## Ppp1cb Serine/threonine-protein phosphatase PP1-beta catalytic subunit in Mus musculus [P62141] (entries 1 to 230 of 460)

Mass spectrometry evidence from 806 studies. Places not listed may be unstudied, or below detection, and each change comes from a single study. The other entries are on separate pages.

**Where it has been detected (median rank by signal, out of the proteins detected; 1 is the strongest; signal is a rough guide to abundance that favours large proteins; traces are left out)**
circle of Willis — #110 of 4000 (1 study)
induced regulatory T cells — #160 of 3800 (1 study)
thoracic aorta — #280 of 7900 (1 study)
blood myeloid cells — #260 of 6000 (1 study)
large intestine — #330 of 7300 (1 study)
mixed forebrain culture — #230 of 3300 (1 study)
midbrain — #280 of 5100 (1 study)
hippocampal neurons — #360 of 8000 (1 study)
cecum — #270 of 4200 (1 study)
lung adenocarcinoma cells — #330 of 5500 (1 study)
primary neurons — #440 of 9200 (1 study)
superior mesenteric artery — #240 of 2400 (1 study)
glomeruli — #480 of 9700 (1 study)
colon (Mus musculus with Citrobacter rodentium) — #340 of 4700 (1 study)
C2C12 cells — #400 of 6100 (2 studies, 370 to 430)
aortic root — #260 of 2400 (1 study)
intestinal smooth muscle — #170 of 960 (1 study)
distal colon — #420 of 6000 (1 study)
proximal colon — #440 of 5900 (1 study)
neuroblastoma tumor — #520 of 8200 (2 studies, 300 to 740)
stomach — #510 of 7700 (3 studies, 340 to 760)
pancreatic cancer cells — #490 of 7100 (1 study)
colon — #350 of 3300 (12 studies, middle half 270 to 790)
aorta — #320 of 2800 (6 studies, 270 to 500)
suprachiasmatic nucleus — #240 of 1500 (1 study)
paw skin — #550 of 6900 (2 studies, 500 to 600)
pancreatic cancer organoids — #490 of 5100 (1 study)
caudate putamen — #270 of 1500 (1 study)
IMG microglial cells — #630 of 7700 (2 studies, 530 to 730)
muscle — #420 of 3500 (3 studies, 310 to 520)
rectus femoris muscle — #380 of 2700 (1 study)
hematopoietic progenitor cells — #600 of 6600 (1 study)
lens fiber cells — #370 of 2300 (1 study)
forebrain excitatory neurons — #530 of 4700 (1 study)
nucleus pulposus — #510 of 4300 (1 study)
ventral mesencephalon — #300 of 1500 (1 study)
cancer-associated fibroblasts — #600 of 5500 (1 study)
synovial fluid cells — #450 of 3100 (1 study)
striatum — #570 of 4700 (11 studies, middle half 450 to 700)
kidney glomerulus — #780 of 8800 (1 study)
aortic arch — #370 of 1900 (2 studies, 330 to 410)
cerebral cortex — #570 of 4400 (16 studies, middle half 340 to 1300)
soleus muscle — #500 of 3500 (8 studies, middle half 390 to 770)
gastrocnemius muscle — #470 of 3100 (6 studies, 340 to 1200)
left ventricle — #590 of 4700 (6 studies, 440 to 1500)
T cells — #620 of 5100 (4 studies, 490 to 1900)
spermatocytes — #730 of 7000 (1 study)
right ventricle — #610 of 4800 (4 studies, 470 to 1400)
alveolar type 2 cells — #550 of 3700 (1 study)
tibialis anterior muscle — #390 of 1900 (4 studies, 310 to 490)
mIMCD-3 cells — #640 of 5100 (2 studies, 390 to 890)
quadriceps muscle — #500 of 3100 (3 studies, 480 to 2000)
medial forebrain bundle — #350 of 1500 (1 study)
jejunum — #680 of 5400 (3 studies, 440 to 860)
MEF cells — #670 of 5100 (1 study)
astrocytes — #770 of 6800 (2 studies, 510 to 1000)
cortical neurons (Mus musculus with West Nile virus) — #650 of 4800 (1 study)
cortex — #550 of 3400 (4 studies, 240 to 1200)
hippocampal slice culture — #400 of 1800 (1 study)
leukemia stem cells — #740 of 6100 (2 studies, 580 to 900)
cortical cultures (Mus musculus with Human alphaherpesvirus 1) — #620 of 4100 (1 study)
prostate — #540 of 3100 (2 studies, 490 to 580)
BMA3.1A7 cells — #720 of 5500 (1 study)
frontal cortex — #640 of 4200 (3 studies, 620 to 790)
hippocampus — #630 of 4100 (46 studies, middle half 370 to 920)
brainstem — #700 of 5000 (2 studies, 520 to 870)
dorsal root ganglion — #890 of 7900 (3 studies, 860 to 1100)
mesangial cells — #590 of 3500 (1 study)
cortical cultures — #670 of 4200 (1 study)
pancreatic islets — #770 of 5500 (7 studies, 350 to 2400)
skeletal muscle fibers — #440 of 1800 (1 study)
iKras PDAC cells — #740 of 5100 (1 study)
cortical thymic epithelial cells — #560 of 2900 (1 study)
podocytes — #770 of 5500 (2 studies, 650 to 890)
lung neutrophils — #660 of 4000 (2 studies, 420 to 900)
intestinal epithelial cells — #890 of 7300 (1 study)
lung tumor — #760 of 5000 (2 studies, 690 to 820)
cerebral microvessels — #520 of 2300 (1 study)
sciatic nerve — #800 of 5500 (6 studies, 520 to 1200)
gonadal adipose tissue — #880 of 6400 (1 study)
spinal cord — #630 of 3300 (6 studies, 440 to 960)
LM3 cells — #840 of 5800 (1 study)
heart — #670 of 3700 (31 studies, middle half 490 to 870)
natural killer cells — #750 of 4600 (2 studies, 320 to 1200)
lung — #820 of 5400 (20 studies, middle half 510 to 1600)
activated CD4+ T cells — #770 of 4600 (2 studies, 720 to 820)
round spermatids — #890 of 6100 (2 studies, 540 to 1200)
cortical neurons — #820 of 5200 (8 studies, middle half 630 to 1100)
bone marrow — #900 of 6200 (3 studies, 580 to 1200)
brain — #760 of 4400 (44 studies, middle half 470 to 1000)
thymus — #1000 of 7800 (3 studies, 790 to 2600)
retina — #790 of 4500 (11 studies, middle half 630 to 1300)
pancreas — #990 of 7000 (3 studies, 330 to 2000)
corpus callosum — #850 of 5100 (2 studies, 830 to 870)
head — #910 of 5800 (1 study)
tenocytes — #950 of 6200 (1 study)
right atrium — #890 of 5500 (2 studies, 620 to 1200)
kidney tubules — #940 of 6100 (2 studies, 890 to 990)
cerebellum — #720 of 3600 (11 studies, middle half 690 to 800)
RAW264.7 cells — #860 of 5100 (4 studies, 590 to 2000)
heart left ventricle — #650 of 2900 (7 studies, 380 to 1600)
MIN6 cells — #1100 of 8300 (1 study)
bEnd.3 cells — #920 of 5300 (2 studies, 490 to 1300)
hippocampal graft (Homo sapiens with Mus musculus) — #1100 of 7600 (1 study)
back skin dermis — #550 of 1900 (1 study)
olfactory bulb — #760 of 3600 (3 studies, 670 to 850)
adipose tissue — #1000 of 6500 (1 study)
muscle-tendon junction — #740 of 3400 (1 study)
ileum — #500 of 1600 (3 studies, 470 to 780)
spleen T cells — #740 of 3300 (1 study)
microglia — #950 of 5600 (10 studies, middle half 800 to 1300)
ventral tegmental area — #730 of 3200 (1 study)
testis — #950 of 5500 (8 studies, middle half 550 to 1300)
gastruloids — #910 of 5000 (1 study)
kidney medullary cells — #840 of 4200 (1 study)
small intestine — #1000 of 6000 (2 studies, 530 to 1500)
pluripotent stem cells — #1100 of 7000 (1 study)
GT1-7 cells — #800 of 3700 (1 study)
fibroblasts — #1100 of 6400 (2 studies, 1000 to 1100)
thalamus — #950 of 5200 (2 studies, 310 to 1600)
spinal cord macrophages — #1200 of 8400 (1 study)
left atrium — #970 of 5300 (2 studies, 630 to 1300)
cortico-hippocampal neurons — #820 of 3800 (1 study)
hematopoietic stem cells — #940 of 4900 (2 studies, 670 to 1200)
extensor digitorum longus muscle — #780 of 3400 (2 studies, 740 to 830)
calvarial osteoblasts — #950 of 4800 (1 study)
seminal vesicle — #320 of 560 (1 study)
J774A.1 cells — #1100 of 5900 (1 study)
dentate gyrus — #850 of 3800 (2 studies, 470 to 1200)
nucleus accumbens — #580 of 1700 (4 studies, 270 to 940)
embryonic fibroblasts — #970 of 4800 (26 studies, middle half 730 to 1200)
small cell lung cancer cells — #1100 of 5700 (1 study)
Paneth cells — #950 of 4600 (1 study)
embryonic heart ventricle — #320 of 500 (1 study)
AML12 cells — #900 of 4100 (3 studies, 860 to 1200)
neural stem cells — #900 of 4000 (3 studies, 560 to 1100)
Paneth cells (Mus musculus with Salmonella enterica) — #980 of 4600 (1 study)
spleen — #1100 of 6100 (13 studies, middle half 650 to 1400)
cochlea — #520 of 1300 (1 study)
brain endothelial cells — #980 of 4300 (5 studies, 520 to 1400)
hypothalamus — #910 of 3600 (10 studies, middle half 450 to 1100)
triceps brachii muscle — #680 of 2000 (1 study)
tear fluid — #550 of 1300 (2 studies, 430 to 680)
bone marrow neutrophils — #980 of 4000 (3 studies, 790 to 1100)
γδT17 cells — #1200 of 6100 (1 study)
Hoxb8-derived macrophages — #1100 of 5100 (2 studies, 650 to 1600)
retinal progenitor cells — #1100 of 4700 (1 study)
rod photoreceptors — #510 of 1100 (1 study)
subcutaneous adipose tissue — #1200 of 6200 (2 studies)
embryonic stem cells — #1100 of 4900 (26 studies, middle half 810 to 1600)
Pfa1 embryonic fibroblasts — #690 of 1900 (1 study)
subcutaneous white adipose tissue — #1300 of 6100 (3 studies, 1000 to 1800)
pericytes — #1200 of 5000 (1 study)
embryonic cerebral cortex — #1300 of 6200 (2 studies, 1100 to 1500)
cardiomyocytes — #1000 of 3900 (2 studies, 890 to 1200)
hepatocytes — #1300 of 6600 (3 studies, 1300 to 3900)
ear dermis — #730 of 2000 (1 study)
skeletal muscle — #930 of 3200 (17 studies, middle half 440 to 1100)
blastocyst — #1100 of 4300 (4 studies, 590 to 1400)
blood progenitor cells — #1500 of 8300 (1 study)
spermatogonia — #1300 of 5900 (2 studies, 760 to 1800)
naive CD4+ T cells — #980 of 3500 (4 studies, 820 to 1100)
CT26 cells — #770 of 2100 (1 study)
lung fibroblasts — #1400 of 7100 (1 study)
CGR8 cells — #1300 of 6000 (1 study)
brown adipose tissue — #1100 of 4500 (10 studies, middle half 790 to 1300)
heart infarct border zone — #910 of 2900 (1 study)
muscle stem cells — #1300 of 5900 (2 studies, 840 to 1800)
preMegE bone marrow progenitors — #1100 of 4200 (1 study)
CD8+ T cells — #1300 of 6100 (14 studies, middle half 980 to 1600)
Hoxb8 progenitor cells — #1200 of 4800 (1 study)
bone marrow-derived macrophages — #1100 of 4300 (12 studies, middle half 940 to 1500)
granulosa cells — #970 of 3200 (1 study)
gastric epithelial cells — #1100 of 4400 (1 study)
pancreatic epithelial cells — #1300 of 5400 (1 study)
primary myoblasts — #1200 of 5000 (2 studies, 1100 to 1400)
medial prefrontal cortex — #850 of 2400 (1 study)
glomerular endothelial cells — #1100 of 4000 (1 study)
reprogrammed hepatocytes — #1100 of 3800 (1 study)
neural progenitor cells — #850 of 2400 (3 studies, 690 to 1100)
peritoneal macrophages — #1500 of 6800 (1 study)
motor cortex — #820 of 2100 (1 study)
intestine — #1400 of 6000 (4 studies, 390 to 2600)
kidney — #1300 of 4800 (28 studies, middle half 980 to 2000)
mammary tumor cells — #960 of 2800 (2 studies, 860 to 1100)
cone photoreceptors — #620 of 1100 (1 study)
neocortex — #1300 of 5100 (1 study)
CLU177 cells — #1200 of 4100 (1 study)
late 2-cell embryo — #1300 of 5200 (2 studies, 1000 to 1700)
bone marrow inflammatory monocytes — #1500 of 6700 (1 study)
middle cerebral artery — #610 of 1100 (1 study)
bone marrow pro/pre-B cells — #1200 of 4200 (1 study)
liver endothelial cells — #1200 of 4100 (1 study)
C2C12 myotubes — #1200 of 3700 (4 studies, 460 to 1300)
tendon — #1000 of 3000 (2 studies, 770 to 1300)
preCFU-E bone marrow progenitors — #1300 of 4400 (1 study)
visceral adipose tissue — #1500 of 6300 (2 studies, 1500 to 1600)
NCU10K cells — #1200 of 3600 (1 study)
cardiac outflow tract — #1500 of 6200 (1 study)
RIL-175 cells — #850 of 1900 (1 study)
Hoxb8-derived neutrophils — #1200 of 3900 (1 study)
activated B cells — #1700 of 7800 (2 studies, 1600 to 1800)
glomerulus — #1300 of 4200 (5 studies, 350 to 3100)
intestinal organoids — #1300 of 4600 (3 studies, 1100 to 1900)
small intestine epithelium — #1300 of 4200 (2 studies, 1000 to 1600)
posterior presomitic mesoderm — #1700 of 7400 (1 study)
marginal zone B cells — #1400 of 4900 (1 study)
splenic marginal zone B cells — #1400 of 4900 (1 study)
immortalized bone marrow-derived macrophages — #1400 of 4800 (4 studies, 690 to 1400)
NIH-3T3 cells — #1400 of 4600 (8 studies, middle half 890 to 1700)
cytotoxic T cells — #1600 of 6600 (5 studies, 1100 to 2000)
CD4+ T cells — #1700 of 6600 (8 studies, middle half 1300 to 2300)
late 1-cell embryo — #1500 of 5200 (2 studies, 1200 to 1800)
ovary — #1700 of 6900 (2 studies, 790 to 2600)
anterior presomitic mesoderm — #1800 of 7500 (1 study)
spinal cord neural stem cells — #1500 of 5400 (1 study)
colon enterocytes — #810 of 1500 (1 study)
Pfa1 cells — #1300 of 4100 (1 study)
spinal cord stem cell cultures — #1500 of 4900 (1 study)
epididymal white adipose tissue — #1500 of 4800 (5 studies, 1100 to 2100)
MII oocytes — #1500 of 5200 (2 studies, 1200 to 1800)
splenic CD4+ T cells — #870 of 1700 (1 study)
Hepa 1-6 cells — #1700 of 6100 (2 studies, 1200 to 2100)
splenic red pulp macrophages — #1700 of 6400 (1 study)
bone marrow-derived dendritic cells — #1200 of 3200 (1 study)
flexor digitorum brevis muscle — #880 of 1700 (1 study)
monocytic MDSCs — #940 of 1900 (1 study)
spleen B cells — #1700 of 5900 (2 studies)
macrophages — #1600 of 5500 (2 studies, 1300 to 2000)
liver sinusoidal endothelial cells — #1800 of 6500 (1 study)